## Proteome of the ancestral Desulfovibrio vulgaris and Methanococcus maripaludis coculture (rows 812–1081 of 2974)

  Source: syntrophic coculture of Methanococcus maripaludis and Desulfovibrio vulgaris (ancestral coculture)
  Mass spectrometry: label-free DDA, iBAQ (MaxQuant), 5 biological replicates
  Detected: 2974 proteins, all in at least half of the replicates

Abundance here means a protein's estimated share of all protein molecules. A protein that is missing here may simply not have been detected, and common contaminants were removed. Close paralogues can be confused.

rank	gene name	protein name	organism	abundance (%)	found in
812	DVU_1682	GAF domain protein	Nitratidesulfovibrio vulgaris	0.013	5/5
813	ahbB	Siroheme decarboxylase beta subunit	Nitratidesulfovibrio vulgaris	0.013	5/5
814	DVU_3071	Oxidoreductase, FAD/iron-sulfur cluster-binding domain protein	Nitratidesulfovibrio vulgaris	0.013	5/5
815	DVU_2014	Metallo-beta-lactamase family protein	Nitratidesulfovibrio vulgaris	0.013	5/5
816	DVU_1900	DUF4115 domain-containing protein	Nitratidesulfovibrio vulgaris	0.013	5/5
817	DVU_2459	Recombination-associated protein RdgC	Nitratidesulfovibrio vulgaris	0.013	5/5
818	cheY-1	Chemotaxis protein CheY	Nitratidesulfovibrio vulgaris	0.013	5/5
819	DVU_1195	Lipoprotein, putative	Nitratidesulfovibrio vulgaris	0.013	5/5
820	DVU_2932	NAD-dependent epimerase/dehydratase	Nitratidesulfovibrio vulgaris	0.013	5/5
821	cysK	Cysteine synthase	Nitratidesulfovibrio vulgaris	0.013	5/5
822	DVU_0961	DUF748 domain-containing protein	Nitratidesulfovibrio vulgaris	0.013	5/5
823	gcvT	Glycine cleavage system T protein	Nitratidesulfovibrio vulgaris	0.013	5/5
824	DVU_1530	Metallo-beta-lactamase family protein	Nitratidesulfovibrio vulgaris	0.013	5/5
825	DVU_3330	Uncharacterized protein	Nitratidesulfovibrio vulgaris	0.013	5/5
826	DVU_2226	Acetyl-CoA carboxylase, biotin carboxylase, putative	Nitratidesulfovibrio vulgaris	0.013	5/5
827	DVU_2897	MEMO1 family protein DVU_2897	Nitratidesulfovibrio vulgaris	0.013	5/5
828	infA1	Translation initiation factor IF-1 1	Nitratidesulfovibrio vulgaris	0.013	5/5
829	proA	Gamma-glutamyl phosphate reductase	Nitratidesulfovibrio vulgaris	0.013	5/5
830	DVU_2891	Putative nickel-responsive regulator	Nitratidesulfovibrio vulgaris	0.013	5/5
831	DVU_0354	Conserved domain protein	Nitratidesulfovibrio vulgaris	0.013	5/5
832	purB	Adenylosuccinate lyase	Methanococcus maripaludis	0.013	5/5
833	glmM	Phosphoglucosamine mutase	Nitratidesulfovibrio vulgaris	0.013	5/5
834	DVU_2064	Oxidoreductase, 2-nitropropane dioxygenase family	Nitratidesulfovibrio vulgaris	0.013	5/5
835	hldD	ADP-L-glycero-D-manno-heptose-6-epimerase	Nitratidesulfovibrio vulgaris	0.013	5/5
836	hdrC	Heterodisulfide reductase, C subunit	Nitratidesulfovibrio vulgaris	0.013	5/5
837	DVUA0109	Type III secretion system chaperone, LcrH/SycD family	Nitratidesulfovibrio vulgaris	0.013	5/5
838	asnS	Asparagine--tRNA ligase	Nitratidesulfovibrio vulgaris	0.013	5/5
839	pan	Proteasome-activating nucleotidase	Methanococcus maripaludis	0.013	5/5
840	bamD	Outer membrane protein assembly factor BamD	Nitratidesulfovibrio vulgaris	0.012	5/5
841	metG	Methionine--tRNA ligase	Nitratidesulfovibrio vulgaris	0.012	5/5
842	DVU_0784	Polymer-forming cytoskeletal protein	Nitratidesulfovibrio vulgaris	0.012	5/5
843	fabH	Beta-ketoacyl-[acyl-carrier-protein] synthase III	Nitratidesulfovibrio vulgaris	0.012	5/5
844	valS	Valine--tRNA ligase	Nitratidesulfovibrio vulgaris	0.012	5/5
845	thiM	Hydroxyethylthiazole kinase	Nitratidesulfovibrio vulgaris	0.012	5/5
846	DVU_0687	Aldehyde:ferredoxin oxidoreductase, tungsten-containing, putative	Nitratidesulfovibrio vulgaris	0.012	5/5
847	DVU_0033	Isochorismatase family protein	Nitratidesulfovibrio vulgaris	0.012	5/5
848	DVU_3171	Cytochrome c3	Nitratidesulfovibrio vulgaris	0.012	5/5
849	flpA	Fibrillarin-like rRNA/tRNA 2'-O-methyltransferase	Methanococcus maripaludis	0.012	5/5
850	hisS	Histidine--tRNA ligase	Nitratidesulfovibrio vulgaris	0.012	5/5
851	rnr	Ribonuclease R	Nitratidesulfovibrio vulgaris	0.012	5/5
852	MMP0311	Conserved hypothetical archaeal protein	Methanococcus maripaludis	0.012	5/5
853	DVU_1430	Peptidase, M16 family	Nitratidesulfovibrio vulgaris	0.012	5/5
854	lepB	Signal peptidase I	Nitratidesulfovibrio vulgaris	0.012	5/5
855	hisB	Imidazoleglycerol-phosphate dehydratase	Methanococcus maripaludis	0.012	5/5
856	secF	Protein-export membrane protein SecF	Nitratidesulfovibrio vulgaris	0.012	5/5
857	DVU_0941	Peptidase, M16 family	Nitratidesulfovibrio vulgaris	0.012	5/5
858	DVU_1986	DrsE domain-containing protein	Nitratidesulfovibrio vulgaris	0.012	5/5
859	MMP1015	Transcription factor CBF/NF-Y/archaeal histone:Histone-fold/TFIID-TAF/NF-Y domain	Methanococcus maripaludis	0.012	5/5
860	DVU_0338	Hydrolase, haloacid dehalogenase-like family	Nitratidesulfovibrio vulgaris	0.012	5/5
861	aspS	Aspartate--tRNA(Asp/Asn) ligase	Methanococcus maripaludis	0.012	5/5
862	pheT	Phenylalanine--tRNA ligase beta subunit	Nitratidesulfovibrio vulgaris	0.012	5/5
863	rbo	Desulfoferrodoxin, ferrous iron-binding site	Methanococcus maripaludis	0.012	5/5
864	DVU_0038	Acyltransferase domain protein	Nitratidesulfovibrio vulgaris	0.012	4/5
865	secD	Protein translocase subunit SecD	Nitratidesulfovibrio vulgaris	0.012	5/5
866	DVU_0423	Universal stress protein family	Nitratidesulfovibrio vulgaris	0.012	5/5
867	DVU_0589	Molybdopterin-guanine dinucleotide biosynthesis protein B, putative	Nitratidesulfovibrio vulgaris	0.012	5/5
868	DVU_0609	Lipoprotein, putative	Nitratidesulfovibrio vulgaris	0.012	5/5
869	DVU_1220	Nitroreductase family protein	Nitratidesulfovibrio vulgaris	0.012	5/5
870	DVU_0608	Methyl-accepting chemotaxis protein	Nitratidesulfovibrio vulgaris	0.012	5/5
871	DVU_2523	Lipoprotein, putative	Nitratidesulfovibrio vulgaris	0.012	5/5
872	pyrR	Bifunctional protein PyrR	Nitratidesulfovibrio vulgaris	0.012	5/5
873	MMP0592	Uncharacterized protein	Methanococcus maripaludis	0.012	5/5
874	MMP1721	Conserved hypothetical archaeal protein	Methanococcus maripaludis	0.012	5/5
875	hisD	Histidinol dehydrogenase	Nitratidesulfovibrio vulgaris	0.012	5/5
876	MMP0567	Acyl-CoA thioester hydrolase	Methanococcus maripaludis	0.012	5/5
877	glnN	Glutamine synthetase, type III	Nitratidesulfovibrio vulgaris	0.011	5/5
878	DVU_2320	3-octaprenyl-4-hydroxybenzoate carboxy-lyase family protein	Nitratidesulfovibrio vulgaris	0.011	5/5
879	DVU_1589	Znf/thioredoxin_put domain-containing protein	Nitratidesulfovibrio vulgaris	0.011	5/5
880	hom	Homoserine dehydrogenase	Methanococcus maripaludis	0.011	5/5
881	thiM	Hydroxyethylthiazole kinase	Methanococcus maripaludis	0.011	5/5
882	MMP1704	Conserved hypothetical archeal protein	Methanococcus maripaludis	0.011	5/5
883	pgl	6-phosphogluconolactonase	Nitratidesulfovibrio vulgaris	0.011	5/5
884	pyrE	Orotate phosphoribosyltransferase	Methanococcus maripaludis	0.011	5/5
885	fur	Ferric uptake regulation protein	Nitratidesulfovibrio vulgaris	0.011	5/5
886	MMP0373	Uncharacterized protein	Methanococcus maripaludis	0.011	5/5
887	carA	Carbamoyl phosphate synthase small chain	Nitratidesulfovibrio vulgaris	0.011	5/5
888	MMP1217	Conserved hypothetical archaeal protein	Methanococcus maripaludis	0.011	5/5
889	hmcA	High-molecular-weight cytochrome c	Nitratidesulfovibrio vulgaris	0.011	5/5
890	kdsA	2-dehydro-3-deoxyphosphooctonate aldolase	Nitratidesulfovibrio vulgaris	0.011	5/5
891	atpC	V-type ATP synthase subunit C	Methanococcus maripaludis	0.011	5/5
892	DVU_1244	MlaD domain-containing protein	Nitratidesulfovibrio vulgaris	0.011	5/5
893	DVU_2615	Bacterial extracellular solute-binding protein, family 3	Nitratidesulfovibrio vulgaris	0.011	4/5
894	DVU_2532	Transcriptional regulator, MerR family	Nitratidesulfovibrio vulgaris	0.011	5/5
895	gatB	Aspartyl/glutamyl-tRNA(Asn/Gln) amidotransferase subunit B	Nitratidesulfovibrio vulgaris	0.011	5/5
896	hisE	Phosphoribosyl-ATP pyrophosphatase	Methanococcus maripaludis	0.011	5/5
897	tnaA	Tryptophanase	Nitratidesulfovibrio vulgaris	0.011	5/5
898	MMP0809	Phosphoribosylaminoimidazole carboxylase related protein	Methanococcus maripaludis	0.011	5/5
899	DVU_3356	NAD-dependent epimerase/dehydratase family protein	Nitratidesulfovibrio vulgaris	0.011	5/5
900	DVU_0075	Aminotransferase, DegT/DnrJ/EryC1/StrS family	Nitratidesulfovibrio vulgaris	0.011	5/5
901	DVU_2884	M18 family aminopeptidase	Nitratidesulfovibrio vulgaris	0.011	5/5
902	MMP0335	Uncharacterized protein	Methanococcus maripaludis	0.011	5/5
903	MMP0177	Conserved hypothetical archaeal protein	Methanococcus maripaludis	0.011	5/5
904	DVU_2223	Uncharacterized protein	Nitratidesulfovibrio vulgaris	0.011	5/5
905	DVU_2399	Hydrogenase, putative	Nitratidesulfovibrio vulgaris	0.011	5/5
906	DVU_0349	NeuB family protein	Nitratidesulfovibrio vulgaris	0.011	5/5
907	DVU_2308	YhcH/YjgK/YiaL family protein	Nitratidesulfovibrio vulgaris	0.011	5/5
908	truD2	Probable tRNA pseudouridine synthase D 2	Methanococcus maripaludis	0.011	5/5
909	DVU_3054	Radical SAM domain protein	Nitratidesulfovibrio vulgaris	0.011	5/5
910	DVU_0987	Heavy metal-binding domain protein	Nitratidesulfovibrio vulgaris	0.011	5/5
911	folD	Bifunctional protein FolD	Nitratidesulfovibrio vulgaris	0.011	5/5
912	der	GTPase Der	Nitratidesulfovibrio vulgaris	0.011	5/5
913	DVU_3193	DNA-binding domain, excisionase family	Nitratidesulfovibrio vulgaris	0.011	5/5
914	dapB	4-hydroxy-tetrahydrodipicolinate reductase	Nitratidesulfovibrio vulgaris	0.011	5/5
915	DVU_1613	Pyridine nucleotide-disulfide oxidoreductase	Nitratidesulfovibrio vulgaris	0.011	5/5
916	DVU_3152	Histidine kinase	Nitratidesulfovibrio vulgaris	0.011	5/5
917	DVU_2259	Probable transcriptional regulatory protein DVU_2259	Nitratidesulfovibrio vulgaris	0.011	5/5
918	DVU_0160	Carbohydrate isomerase, KpsF/GutQ family	Nitratidesulfovibrio vulgaris	0.011	5/5
919	tpiA	Triosephosphate isomerase	Methanococcus maripaludis	0.011	5/5
920	DVU_2976	DUF1722 domain-containing protein	Nitratidesulfovibrio vulgaris	0.011	5/5
921	rpo1C	DNA-directed RNA polymerase subunit Rpo1C	Methanococcus maripaludis	0.011	5/5
922	DVU_3128	Lipoprotein, putative	Nitratidesulfovibrio vulgaris	0.011	5/5
923	DVU_0791	Methylated-DNA--protein-cysteine methyltransferase, DNA-binding domain protein	Nitratidesulfovibrio vulgaris	0.011	5/5
924	DVU_0971	Molybdenum cofactor biosynthesis protein	Nitratidesulfovibrio vulgaris	0.011	5/5
925	purM	Phosphoribosylformylglycinamidine cyclo-ligase	Methanococcus maripaludis	0.011	5/5
926	leuS	Leucine--tRNA ligase	Nitratidesulfovibrio vulgaris	0.01	5/5
927	DVU_2738	Histidine kinase	Nitratidesulfovibrio vulgaris	0.01	5/5
928	divIVA	Cell division initiation protein DivIVA	Nitratidesulfovibrio vulgaris	0.01	5/5
929	rpo10	DNA-directed RNA polymerase subunit Rpo10	Methanococcus maripaludis	0.01	5/5
930	glnK1	Nitrogen regulatory protein P-II	Methanococcus maripaludis	0.01	5/5
931	purE	N5-carboxyaminoimidazole ribonucleotide mutase	Methanococcus maripaludis	0.01	5/5
932	DVU_0344	Methyl-accepting chemotaxis protein	Nitratidesulfovibrio vulgaris	0.01	5/5
933	DVU_1598	DUF190 domain-containing protein	Nitratidesulfovibrio vulgaris	0.01	5/5
934	gpmA	2,3-bisphosphoglycerate-dependent phosphoglycerate mutase	Nitratidesulfovibrio vulgaris	0.01	5/5
935	hmdII	H(2)-forming methylenetetrahydromethanopterin dehydrogenase related protein	Methanococcus maripaludis	0.01	5/5
936	aroA	3-phosphoshikimate 1-carboxyvinyltransferase	Nitratidesulfovibrio vulgaris	0.01	5/5
937	MMP1223	Conserved hypothetical archaeal protein	Methanococcus maripaludis	0.01	5/5
938	DVU_1121	tRNA_anti-like	Nitratidesulfovibrio vulgaris	0.01	5/5
939	serA	D-3-phosphoglycerate dehydrogenase	Methanococcus maripaludis	0.01	5/5
940	paaK-3	Phenylacetate-coenzyme A ligase	Nitratidesulfovibrio vulgaris	0.01	5/5
941	hpt	Hypoxanthine phosphoribosyltransferase	Nitratidesulfovibrio vulgaris	0.01	5/5
942	cimA	Putative (R)-citramalate synthase CimA	Methanococcus maripaludis	0.01	5/5
943	purD	Phosphoribosylamine--glycine ligase	Methanococcus maripaludis	0.01	5/5
944	hynA-2	Periplasmic	Nitratidesulfovibrio vulgaris	0.01	5/5
945	DVUA0075	Radical SAM domain protein	Nitratidesulfovibrio vulgaris	0.01	5/5
946	DVU_1668	Outer-membrane lipoprotein carrier protein	Nitratidesulfovibrio vulgaris	0.01	5/5
947	purO	IMP cyclohydrolase	Methanococcus maripaludis	0.01	5/5
948	DVU_0421	Agmatinase, putative	Nitratidesulfovibrio vulgaris	0.01	5/5
949	DVU_0965	Uncharacterized protein	Nitratidesulfovibrio vulgaris	0.01	5/5
950	thiE-1	Thiamine-phosphate synthase	Nitratidesulfovibrio vulgaris	0.01	5/5
951	tatB	Sec-independent protein translocase protein TatB	Nitratidesulfovibrio vulgaris	0.01	5/5
952	gatC	Aspartyl/glutamyl-tRNA(Asn/Gln) amidotransferase subunit C	Nitratidesulfovibrio vulgaris	0.01	5/5
953	MMP1174	Peroxiredoxin	Methanococcus maripaludis	0.01	5/5
954	thi4	Thiamine thiazole synthase	Methanococcus maripaludis	0.0099	5/5
955	DVU_3217	Amphi-Trp domain-containing protein	Nitratidesulfovibrio vulgaris	0.0099	5/5
956	selB	SelB translation factor	Methanococcus maripaludis	0.0099	5/5
957	DVU_1704	DUF2188 domain-containing protein	Nitratidesulfovibrio vulgaris	0.0099	5/5
958	DVU_3281	Uncharacterized protein	Nitratidesulfovibrio vulgaris	0.0098	5/5
959	MMP0204	Flavoprotein domain-containing protein	Methanococcus maripaludis	0.0098	5/5
960	creA	CreA protein	Nitratidesulfovibrio vulgaris	0.0098	5/5
961	DVU_1993	Cation-transporting ATPase, E1-E2 family	Nitratidesulfovibrio vulgaris	0.0098	5/5
962	porB	Pyruvate ferredoxin oxidoreductase, beta subunit	Nitratidesulfovibrio vulgaris	0.0098	5/5
963	DVU_0132	Probable membrane transporter protein	Nitratidesulfovibrio vulgaris	0.0098	5/5
964	DVU_3088	ATP-dependent RNA helicase, DEAD/DEAH box family	Nitratidesulfovibrio vulgaris	0.0097	5/5
965	purF	Amidophosphoribosyltransferase	Nitratidesulfovibrio vulgaris	0.0097	5/5
966	xth	Exodeoxyribonuclease III	Nitratidesulfovibrio vulgaris	0.0097	5/5
967	MMP1712	Transcriptional regulator, LysR Family Member	Methanococcus maripaludis	0.0097	5/5
968	rtcB	tRNA-splicing ligase RtcB	Methanococcus maripaludis	0.0097	5/5
969	DVU_1449	Anti-sigma factor antagonist	Nitratidesulfovibrio vulgaris	0.0097	5/5
970	atpI	V-type ATP synthase subunit I	Methanococcus maripaludis	0.0097	5/5
971	DVU_3137	Oxidoreductase, short chain dehydrogenase/reductase family	Nitratidesulfovibrio vulgaris	0.0097	5/5
972	DVU_1648	Lipoprotein, putative	Nitratidesulfovibrio vulgaris	0.0097	5/5
973	DVU_2312	Tir chaperone family protein	Nitratidesulfovibrio vulgaris	0.0096	5/5
974	trxB-2	Thioredoxin-disulfide reductase	Nitratidesulfovibrio vulgaris	0.0096	5/5
975	DVU_2212	MPT synthase subunit 2	Nitratidesulfovibrio vulgaris	0.0096	5/5
976	aroQ	Chorismate mutase	Methanococcus maripaludis	0.0096	5/5
977	purT	Formate-dependent phosphoribosylglycinamide formyltransferase	Nitratidesulfovibrio vulgaris	0.0096	5/5
978	DVU_0392	Aminotransferase	Nitratidesulfovibrio vulgaris	0.0095	5/5
979	msrA	Peptide methionine sulfoxide reductase MsrA	Nitratidesulfovibrio vulgaris	0.0095	5/5
980	trpB-1	Tryptophan synthase beta chain	Nitratidesulfovibrio vulgaris	0.0094	5/5
981	DVU_0935	Histidine kinase	Nitratidesulfovibrio vulgaris	0.0094	5/5
982	DVU_2400	Hydrogenase, putative	Nitratidesulfovibrio vulgaris	0.0094	5/5
983	DVU_2484	Cytochrome c family protein	Nitratidesulfovibrio vulgaris	0.0094	5/5
984	DVU_0898	YicC family protein	Nitratidesulfovibrio vulgaris	0.0094	5/5
985	MMP1211	Hydroxymethylglutaryl-CoA synthase	Methanococcus maripaludis	0.0093	5/5
986	comB	2-phosphosulfolactate phosphatase	Methanococcus maripaludis	0.0093	5/5
987	cobA	Uroporphyrin-III C-methyltransferase	Methanococcus maripaludis	0.0093	5/5
988	glnB-1	Nitrogen regulatory protein P-II	Nitratidesulfovibrio vulgaris	0.0093	5/5
989	DVU_0073	CDP-glucose-4,6-dehydratase, putative	Nitratidesulfovibrio vulgaris	0.0093	5/5
990	hdrA	Heterodisulfide reductase, A subunit	Nitratidesulfovibrio vulgaris	0.0093	5/5
991	MMP0489	Uncharacterized protein	Methanococcus maripaludis	0.0093	5/5
992	DVU_2224	Biotin attachment protein	Nitratidesulfovibrio vulgaris	0.0093	5/5
993	DVU_2439	Efflux transporter, RND family, MFP subunit	Nitratidesulfovibrio vulgaris	0.0092	5/5
994	DVU_0697	Mannose-1-phosphate guanylyltransferase	Nitratidesulfovibrio vulgaris	0.0092	5/5
995	murC	UDP-N-acetylmuramate--L-alanine ligase	Nitratidesulfovibrio vulgaris	0.0092	5/5
996	ehaM	Energy-converting hydrogenase A subunit M	Methanococcus maripaludis	0.0092	5/5
997	ribK	Riboflavin kinase	Methanococcus maripaludis	0.0092	4/5
998	DVU_0631	DUF4139 domain-containing protein	Nitratidesulfovibrio vulgaris	0.0091	5/5
999	pcn	DNA polymerase sliding clamp	Methanococcus maripaludis	0.0091	5/5
1000	DVU_2401	Hydrogenase, iron-sulfur cluster-binding subunit, putative	Nitratidesulfovibrio vulgaris	0.0091	5/5
1001	argJ	Arginine biosynthesis bifunctional protein ArgJ	Nitratidesulfovibrio vulgaris	0.009	5/5
1002	zraS	Histidine kinase	Nitratidesulfovibrio vulgaris	0.009	5/5
1003	panB	3-methyl-2-oxobutanoate hydroxymethyltransferase	Nitratidesulfovibrio vulgaris	0.009	5/5
1004	MMP1213	Transcriptional regulator	Methanococcus maripaludis	0.009	5/5
1005	DVU_1914	(R)-citramalate synthase	Nitratidesulfovibrio vulgaris	0.009	5/5
1006	DVU_0327	Exopolysaccharide biosynthesis protein, putative	Nitratidesulfovibrio vulgaris	0.009	5/5
1007	thiD	Phosphomethylpyrimidine kinase	Nitratidesulfovibrio vulgaris	0.009	5/5
1008	aroB'	3-dehydroquinate synthase	Methanococcus maripaludis	0.009	5/5
1009	MMP1240	O-phospho-L-seryl-tRNA:Cys-tRNA synthase	Methanococcus maripaludis	0.009	5/5
1010	MMP0668	Uncharacterized protein	Methanococcus maripaludis	0.009	5/5
1011	hisF	Imidazole glycerol phosphate synthase subunit HisF	Nitratidesulfovibrio vulgaris	0.009	5/5
1012	porA	Pyruvate oxidoreductase (Synthase) subunit alpha	Methanococcus maripaludis	0.0089	5/5
1013	DVU_0685	Phosphomannomutase	Nitratidesulfovibrio vulgaris	0.0089	5/5
1014	thyX	Flavin-dependent thymidylate synthase	Nitratidesulfovibrio vulgaris	0.0089	5/5
1015	DVU_2515	HD domain protein	Nitratidesulfovibrio vulgaris	0.0089	5/5
1016	DVU_1946	Pyruvate ferredoxin oxidoreductase, beta subunit, putative	Nitratidesulfovibrio vulgaris	0.0088	5/5
1017	DVU_0095	Putrescine-binding periplasmic protein	Nitratidesulfovibrio vulgaris	0.0087	5/5
1018	gyrB	DNA gyrase subunit B	Nitratidesulfovibrio vulgaris	0.0087	5/5
1019	DVU_1887	Damage-control phosphatase ARMT1-like metal-binding domain-containing protein	Nitratidesulfovibrio vulgaris	0.0087	5/5
1020	MMP0852	Pyridoxamine 5'-phosphate oxidase	Methanococcus maripaludis	0.0087	5/5
1021	DVU_0227	YfbU family protein	Nitratidesulfovibrio vulgaris	0.0087	5/5
1022	mdh	Malate dehydrogenase	Methanococcus maripaludis	0.0086	5/5
1023	DVU_2984	ARMT1-like_dom domain-containing protein	Nitratidesulfovibrio vulgaris	0.0086	5/5
1024	MMP1115	Transketolase, N terminal half	Methanococcus maripaludis	0.0086	5/5
1025	DVU_2575	Peptidase, M20/M25/M40 family	Nitratidesulfovibrio vulgaris	0.0086	5/5
1026	DVU_0387	Amino acid ABC transporter, permease protein, His/Glu/Gln/Arg/opine family	Nitratidesulfovibrio vulgaris	0.0086	5/5
1027	cheA-3	Histidine kinase	Nitratidesulfovibrio vulgaris	0.0086	5/5
1028	hdrB	Heterodisulfide reductase, B subunit	Nitratidesulfovibrio vulgaris	0.0086	5/5
1029	DVU_2635	Glycosyl transferase, group 1 family protein	Nitratidesulfovibrio vulgaris	0.0085	5/5
1030	DVU_0819	FMN reductase, NADPH-dependent	Nitratidesulfovibrio vulgaris	0.0085	5/5
1031	DVU_0062	RND efflux system, outer membrane protein, NodT family	Nitratidesulfovibrio vulgaris	0.0085	5/5
1032	htpX	Protease HtpX homolog	Nitratidesulfovibrio vulgaris	0.0084	5/5
1033	DVU_3097	Outer membrane efflux protein	Nitratidesulfovibrio vulgaris	0.0084	5/5
1034	DVU_1760	Transcriptional regulator, TetR family	Nitratidesulfovibrio vulgaris	0.0084	5/5
1035	MMP0658	FeMo cofactor biosynthesis protein NifB	Methanococcus maripaludis	0.0084	5/5
1036	MMP0104	Polyferredoxin	Methanococcus maripaludis	0.0084	5/5
1037	gpt	Xanthine-guanine phosphoribosyltransferase	Nitratidesulfovibrio vulgaris	0.0084	5/5
1038	DVU_2225	Acetyl-coenzyme A carboxylase carboxyl transferase subunits beta/alpha	Nitratidesulfovibrio vulgaris	0.0083	5/5
1039	DVU_2937	TPR domain protein/response regulator receiver domain protein	Nitratidesulfovibrio vulgaris	0.0083	5/5
1040	carB	Carbamoyl-phosphate synthase large chain	Nitratidesulfovibrio vulgaris	0.0083	5/5
1041	DVU_0814	Thioredoxin peroxidase	Nitratidesulfovibrio vulgaris	0.0083	5/5
1042	ehaS	Uncharacterized protein	Methanococcus maripaludis	0.0083	5/5
1043	ahbA	Siroheme decarboxylase alpha subunit	Nitratidesulfovibrio vulgaris	0.0083	5/5
1044	argD	Acetylornithine aminotransferase	Methanococcus maripaludis	0.0083	5/5
1045	DVU_0247	Response regulator	Nitratidesulfovibrio vulgaris	0.0083	5/5
1046	MMP1091	UTP--glucose-1-phosphate uridylyltransferase	Methanococcus maripaludis	0.0082	5/5
1047	korA	2-oxoglutarate oxidoreductase alpha subunit	Methanococcus maripaludis	0.0082	5/5
1048	pyrH	Uridylate kinase	Nitratidesulfovibrio vulgaris	0.0082	5/5
1049	MMP0248	DNA-directed RNA polymerase related protein	Methanococcus maripaludis	0.0082	5/5
1050	MMP0723	Quercetin dioxygenase-like cupin family protein	Methanococcus maripaludis	0.0082	5/5
1051	DVU_1692	Pancreas/duodenum homeobox protein 1	Nitratidesulfovibrio vulgaris	0.0082	5/5
1052	porA	Pyruvate ferredoxin oxidoreductase, alpha subunit	Nitratidesulfovibrio vulgaris	0.0082	5/5
1053	ilvB-1	Acetolactate synthase	Nitratidesulfovibrio vulgaris	0.0082	5/5
1054	alaS	Alanine--tRNA ligase	Methanococcus maripaludis	0.0082	5/5
1055	phnC	Phosphonates import ATP-binding protein PhnC	Nitratidesulfovibrio vulgaris	0.0081	5/5
1056	MMP1635	Thioredoxin:Glutaredoxin:Thioredoxins/glutaredoxi n	Methanococcus maripaludis	0.0081	5/5
1057	DVU_2752	Rhodanese-like domain protein	Nitratidesulfovibrio vulgaris	0.0081	5/5
1058	MMP0608	2-hydroxyglutaryl-CoA dehydratase (Component A) related protein	Methanococcus maripaludis	0.0081	5/5
1059	tfb	Transcription initiation factor IIB	Methanococcus maripaludis	0.0081	5/5
1060	DVU_0810	Peripla_BP_6 domain-containing protein	Nitratidesulfovibrio vulgaris	0.0081	5/5
1061	hcp	Hydroxylamine reductase	Methanococcus maripaludis	0.0081	5/5
1062	gatB	Aspartyl/glutamyl-tRNA(Asn/Gln) amidotransferase subunit B	Methanococcus maripaludis	0.0081	5/5
1063	bamA	Outer membrane protein assembly factor BamA	Nitratidesulfovibrio vulgaris	0.008	5/5
1064	acd	Acetate--CoA ligase (ADP-forming)	Methanococcus maripaludis	0.008	5/5
1065	DVU_0042	RNA methyltransferase, TrmH family, group 3	Nitratidesulfovibrio vulgaris	0.008	5/5
1066	DVU_2354	Glycosyl transferase, group 2 family protein	Nitratidesulfovibrio vulgaris	0.008	5/5
1067	MMP1036	Band 7 protein:Stomatin	Methanococcus maripaludis	0.008	5/5
1068	hypA2	Hydrogenase maturation factor HypA 2	Nitratidesulfovibrio vulgaris	0.0079	5/5
1069	DVU_1419	Sigma-54 dependent transcriptional regulator/response regulator	Nitratidesulfovibrio vulgaris	0.0079	5/5
1070	DVU_1072	Nickel transport protein	Nitratidesulfovibrio vulgaris	0.0079	5/5
1071	ribB	3,4-dihydroxy-2-butanone 4-phosphate synthase	Methanococcus maripaludis	0.0079	5/5
1072	korG	2-oxoglutarate oxidoreductase gamma subunit	Methanococcus maripaludis	0.0079	5/5
1073	DVU_1650	Uncharacterized protein	Nitratidesulfovibrio vulgaris	0.0078	5/5
1074	pgsA	CDP-diacylglycerol--glycerol-3-phosphate 3-phosphatidyltransferase	Nitratidesulfovibrio vulgaris	0.0078	5/5
1075	DVU_1544	Mechanosensitive ion channel family protein	Nitratidesulfovibrio vulgaris	0.0078	5/5
1076	DVU_0420	Uncharacterized protein	Nitratidesulfovibrio vulgaris	0.0078	5/5
1077	DVU_1352	6-carboxy-5,6,7,8-tetrahydropterin synthase	Nitratidesulfovibrio vulgaris	0.0078	5/5
1078	DVU_1842	lipoprotein, putative	Nitratidesulfovibrio vulgaris	0.0078	5/5
1079	rnfB	Ion-translocating oxidoreductase complex subunit B	Nitratidesulfovibrio vulgaris	0.0078	5/5
1080	fabZ	3-hydroxyacyl-[acyl-carrier-protein] dehydratase FabZ	Nitratidesulfovibrio vulgaris	0.0078	5/5
1081	cheV-3	Chemotaxis protein CheV	Nitratidesulfovibrio vulgaris	0.0078	5/5